**CORO1B, Coronin, Bos taurus**

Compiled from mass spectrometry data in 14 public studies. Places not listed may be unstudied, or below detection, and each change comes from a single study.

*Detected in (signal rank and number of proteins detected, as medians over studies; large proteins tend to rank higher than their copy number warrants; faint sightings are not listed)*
* myoblasts; #310 of 4800 (1 study)
* submandibular gland; #450 of 3100 (1 study)
* endometrial epithelial cells; #500 of 1700 (1 study)
* MDBK cells; #740 of 3100 (1 study)
* granulosa cells; #870 of 4100 (1 study)
* MDBK cells (Bos taurus with Caprine alphaherpesvirus 1); #790 of 3100 (1 study)
* rumen epithelium; #800 of 3000 (1 study)
* cerebral cortex; #670 of 1200 (1 study)
* kidney; #1500 of 5200 (1 study)
* corpus luteum; #880 of 1700 (1 study)
* anterior pituitary; #1400 of 3800 (1 study)
* arcuate nucleus; #2300 of 4300 (1 study)
* testis; #2800 of 4400 (1 study)

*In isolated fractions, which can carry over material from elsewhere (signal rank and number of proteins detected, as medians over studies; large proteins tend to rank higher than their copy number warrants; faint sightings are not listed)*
* lens cortex, insoluble fraction; #220 of 1200 (1 study)
* oviduct, decellularized extracellular matrix; #500 of 2500 (1 study)
* endometrium, decellularized extracellular matrix; #470 of 1900 (1 study)
* ovarian medulla, decellularized extracellular matrix; #620 of 2200 (1 study)

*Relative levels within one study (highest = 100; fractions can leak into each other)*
* oviduct decellularized extracellular matrix 100, endometrium decellularized extracellular matrix 87, ovarian medulla decellularized extracellular matrix 76, ovarian cortex decellularized extracellular matrix 47

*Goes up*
* corpus luteum of German Fleckvieh dairy cows | estrous cycle day >18 vs day 13-17 (regression) | 2.9-fold (n=8)

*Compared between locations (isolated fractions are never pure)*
* Bos taurus decellularized extracellular matrix | ovarian cortex vs ovarian medulla | 1.6-fold lower (n=10)